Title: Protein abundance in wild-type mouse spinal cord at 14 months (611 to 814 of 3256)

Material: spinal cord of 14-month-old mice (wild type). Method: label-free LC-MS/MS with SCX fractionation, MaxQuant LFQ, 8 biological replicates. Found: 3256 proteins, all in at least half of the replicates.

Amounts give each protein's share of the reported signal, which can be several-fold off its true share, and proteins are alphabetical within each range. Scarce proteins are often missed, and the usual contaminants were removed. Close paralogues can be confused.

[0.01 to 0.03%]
A1bg (Alpha-1B-glycoprotein); Aak1 (AP2-associated protein kinase 1); Aars1 (Alanine--tRNA ligase, cytoplasmic); Acaa2 (3-ketoacyl-CoA thiolase, mitochondrial); Acsbg1 (Long-chain-fatty-acid--CoA ligase ACSBG1); Acyp1 (Acylphosphatase-1); Adam23 (Disintegrin and metalloproteinase domain-containing protein 23); Adap1 (ArfGAP with dual PH domains 1); Adss1 (Adenylosuccinate synthetase isozyme 1).
Ahsa1 (Activator of 90 kDa heat shock protein ATPase homolog 1); Ahsg (Alpha-2-HS-glycoprotein); Akap12 (A-kinase anchor protein 12); Aldh4a1 (Delta-1-pyrroline-5-carboxylate dehydrogenase, mitochondrial); Aldh6a1 (Methylmalonate-semialdehyde/malonate-semialdehyde dehydrogenase [acylating], mitochondrial); Aldh7a1 (Alpha-aminoadipic semialdehyde dehydrogenase); Aldh9a1 (4-trimethylaminobutyraldehyde dehydrogenase); Ank1 (Ankyrin-1); Ap2a2 (AP-2 complex subunit alpha-2).
Ap3d1 (AP-3 complex subunit delta-1); Apod (Apolipoprotein D); Apoe (Apolipoprotein E); Arpc1a (Actin-related protein 2/3 complex subunit 1A); Arpc2 (Actin-related protein 2/3 complex subunit 2); Arpc3 (Actin-related protein 2/3 complex subunit 3); Ass1 (Argininosuccinate synthase); Atp1b3 (Sodium/potassium-transporting ATPase subunit beta-3); Atp6v1d (V-type proton ATPase subunit D).
Bcat1 (Branched-chain-amino-acid aminotransferase, cytosolic); Blvra (Biliverdin reductase A); Blvrb (Flavin reductase (NADPH)); C1qbp (Complement component 1 Q subcomponent-binding protein, mitochondrial); Cadm2 (Cell adhesion molecule 2); Calb1 (Calbindin); Camk2d (Calcium/calmodulin-dependent protein kinase type II subunit delta); Capza1 (F-actin-capping protein subunit alpha-1); Cat (Catalase).
Cd200 (OX-2 membrane glycoprotein); Cd9 (CD9 antigen); Cdk5 (Cyclin-dependent kinase 5); Chchd3 (MICOS complex subunit Mic19); Cops4 (COP9 signalosome complex subunit 4); Cops8 (COP9 signalosome complex subunit 8); Crip2 (Cysteine-rich protein 2); Cst3 (Cystatin-C); Cyb5b (Cytochrome b5 type B).
Cyb5r3 (NADH-cytochrome b5 reductase 3); Dbnl (Drebrin-like protein); Dclk1 (Serine/threonine-protein kinase DCLK1); Dctn1 (Dynactin subunit 1); Dctn4 (Dynactin subunit 4); Dmtn (Dematin); Dnajc6 (Auxilin); Dnm1l (Dynamin-1-like protein); Dst (Dystonin).
Dynlrb1 (Dynein light chain roadblock-type 1); Eci1 (Enoyl-CoA delta isomerase 1, mitochondrial); Ecpas (Proteasome adapter and scaffold protein ECM29); Eif4a1 (Eukaryotic initiation factor 4A-I); Elfn2 (Protein phosphatase 1 regulatory subunit 29); Elob (Elongin-B); Endod1 (Endonuclease domain-containing 1 protein); Epb41l1 (Erythrocyte membrane protein band 4.1 like 1); Epn1 (Epsin-1).
Fabp3 (Fatty acid-binding protein, heart); Fgb (Fibrinogen beta chain); Fus (RNA-binding protein FUS); G6pdx (Glucose-6-phosphate 1-dehydrogenase X); Gabarapl2 (Gamma-aminobutyric acid receptor-associated protein-like 2); Gad2 (Glutamate decarboxylase 2); Gars1 (Glycine--tRNA ligase); Glrx (Glutaredoxin-1); Gmfb (Glia maturation factor beta).
Gna11 (Guanine nucleotide-binding protein subunit alpha-11); Gng2 (Guanine nucleotide-binding protein G(I)/G(S)/G(O) subunit gamma-2); Gng3 (Guanine nucleotide-binding protein G(I)/G(S)/G(O) subunit gamma-3); Gphn (Gephyrin); Gpm6a (Neuronal membrane glycoprotein M6-a); Gpx1 (Glutathione peroxidase 1); Gpx4 (Phospholipid hydroperoxide glutathione peroxidase GPX4); Grhpr (Glyoxylate reductase/hydroxypyruvate reductase); Gsk3b (Glycogen synthase kinase-3 beta).
Hapln1 (Hyaluronan and proteoglycan link protein 1); Hepacam (Hepatic and glial cell adhesion molecule); Hibch (3-hydroxyisobutyryl-CoA hydrolase, mitochondrial); Hint2 (Adenosine 5'-monophosphoramidase HINT2); Hnrnpl (Heterogeneous nuclear ribonucleoprotein L); Hnrnpu (Heterogeneous nuclear ribonucleoprotein U); Hprt1 (Hypoxanthine-guanine phosphoribosyltransferase); Hras (GTPase HRas); Hspb1 (Heat shock protein beta-1).
Hyou1 (Hypoxia up-regulated protein 1); Idh2 (Isocitrate dehydrogenase [NADP], mitochondrial); Ighm (Immunoglobulin heavy constant mu); Igsf8 (Immunoglobulin superfamily member 8); Impact (Protein IMPACT); Ivd (Isovaleryl-CoA dehydrogenase, mitochondrial); Kcna1 (Potassium voltage-gated channel subfamily A member 1); Kcna2 (Potassium voltage-gated channel subfamily A member 2); Kcnc3 (Voltage-gated potassium channel KCNC3).
Kiaa1671 (Uncharacterized protein KIAA1671); Lamc1 (Laminin subunit gamma-1); Lamp5 (Lysosome-associated membrane glycoprotein 5); Lancl1 (Glutathione S-transferase LANCL1); Lgi1 (Leucine-rich glioma-inactivated protein 1); Lmna (Prelamin-A/C); Lsamp (Limbic system-associated membrane protein); Lta4h (Leukotriene A-4 hydrolase); Lypla2 (Acyl-protein thioesterase 2).
Maoa (Amine oxidase [flavin-containing] A); Maob (Amine oxidase [flavin-containing] B); Map2k4 (Dual specificity mitogen-activated protein kinase kinase 4); Mapre1 (Microtubule-associated protein RP/EB family member 1); Mapre2 (Microtubule-associated protein RP/EB family member 2); Mobp (Myelin-associated oligodendrocyte basic protein); Mtap (S-methyl-5'-thioadenosine phosphorylase); Mtch2 (Mitochondrial carrier homolog 2); Mthfd1l (Monofunctional C1-tetrahydrofolate synthase, mitochondrial).
Nap1l4 (Nucleosome assembly protein 1-like 4); Ncan (Neurocan core protein); Ndrg4 (Protein NDRG4); Ndufa2 (NADH dehydrogenase [ubiquinone] 1 alpha subcomplex subunit 2); Ndufa6 (NADH dehydrogenase [ubiquinone] 1 alpha subcomplex subunit 6); Ndufa7 (NADH dehydrogenase [ubiquinone] 1 alpha subcomplex subunit 7); Ndufb1 (NADH dehydrogenase [ubiquinone] 1 beta subcomplex subunit 1); Ndufb11 (NADH dehydrogenase [ubiquinone] 1 beta subcomplex subunit 11, mitochondrial); Ndufb3 (NADH dehydrogenase [ubiquinone] 1 beta subcomplex subunit 3).
Ndufb5 (NADH dehydrogenase [ubiquinone] 1 beta subcomplex subunit 5, mitochondrial); Ndufb8 (NADH dehydrogenase [ubiquinone] 1 beta subcomplex subunit 8, mitochondrial); Ndufc2 (NADH dehydrogenase [ubiquinone] 1 subunit C2); Ndufs3 (NADH dehydrogenase [ubiquinone] iron-sulfur protein 3, mitochondrial); Ndufs4 (NADH dehydrogenase [ubiquinone] iron-sulfur protein 4, mitochondrial); Ndufs5 (NADH dehydrogenase [ubiquinone] iron-sulfur protein 5); Nipsnap1 (Protein NipSnap homolog 1); Ntm (Neurotrimin); Opa1 (Dynamin-like GTPase OPA1, mitochondrial).
Pabpc1 (Polyadenylate-binding protein 1); Pafah1b3 (Platelet-activating factor acetylhydrolase IB subunit alpha1); Pak1 (Serine/threonine-protein kinase PAK 1); Pak2 (Serine/threonine-protein kinase PAK 2); Palm (Paralemmin-1); Pdap1 (28 kDa heat- and acid-stable phosphoprotein); Pdcd5 (Programmed cell death protein 5); Pdcd6ip (Programmed cell death 6-interacting protein); Pgrmc1 (Membrane-associated progesterone receptor component 1).
Phb2 (Prohibitin-2); Pin1 (Peptidyl-prolyl cis-trans isomerase NIMA-interacting 1); Plcl1 (Inactive phospholipase C-like protein 1); Plin3 (Perilipin-3); Ppib (Peptidyl-prolyl cis-trans isomerase B); Ppp1cb (Serine/threonine-protein phosphatase PP1-beta catalytic subunit); Prkaca (cAMP-dependent protein kinase catalytic subunit alpha); Psma4 (Proteasome subunit alpha type-4); Psmb1 (Proteasome subunit beta type-1).
Psmb4 (Proteasome subunit beta type-4); Psmc2 (26S proteasome regulatory subunit 7); Psmc3 (26S proteasome regulatory subunit 6A); Psmd2 (26S proteasome non-ATPase regulatory subunit 2); Rhob (Rho-related GTP-binding protein RhoB); Rpl10a (Large ribosomal subunit protein uL1); Rpl13 (Large ribosomal subunit protein eL13); Rpl22 (Large ribosomal subunit protein eL22); Rpl3 (Large ribosomal subunit protein uL3).
Rpl32 (Large ribosomal subunit protein eL32); Rpl8 (Large ribosomal subunit protein uL2); Rps14 (Small ribosomal subunit protein uS11); Rps6 (Small ribosomal subunit protein eS6); Rps8 (Small ribosomal subunit protein eS8); S100a1 (Protein S100-A1); Sccpdh (Saccharopine dehydrogenase-like oxidoreductase); Scg2 (Secretogranin-2); Scp2 (Sterol carrier protein 2).
Sec14l2 (SEC14-like protein 2); Septin4 (Septin-4); Serpina1c/Serpina1a (Alpha-1-antitrypsin 1-3); Sfpq (Splicing factor, proline- and glutamine-rich); Sfxn5 (Sideroflexin-5); Slc1a3 (Excitatory amino acid transporter 1); Slc25a11 (Mitochondrial 2-oxoglutarate/malate carrier protein); Slc25a22 (Mitochondrial glutamate carrier 1); Slc2a1 (Solute carrier family 2, facilitated glucose transporter member 1).
Slc4a1 (Band 3 anion transport protein); Slc6a9 (Sodium- and chloride-dependent glycine transporter 1); Spr (Sepiapterin reductase); Sptbn2 (Spectrin beta chain); Strap (Serine-threonine kinase receptor-associated protein); Tagln2 (Transgelin-2); Tardbp (TAR DNA-binding protein 43); Tfg (TFG protein); Timm13 (Mitochondrial import inner membrane translocase subunit Tim13).
Tln1 (Talin-1); Tln2 (Talin-2); Tmx2 (Thioredoxin-related transmembrane protein 2); Tsc22d1 (TSC22 domain family protein 1); Tst (Thiosulfate sulfurtransferase); Ube2v2 (Ubiquitin-conjugating enzyme E2 variant 2); Ubqln2 (Ubiquilin-2); Ugp2 (UTP--glucose-1-phosphate uridylyltransferase); Vamp2 (Vesicle-associated membrane protein 2).
Vapa (Vesicle-associated membrane protein-associated protein A); Vars1 (Valine--tRNA ligase); Vat1l (Synaptic vesicle membrane protein VAT-1 homolog-like); Vcl (Vinculin); Wars1 (Tryptophan--tRNA ligase, cytoplasmic); Yars (Tyrosine--tRNA ligase).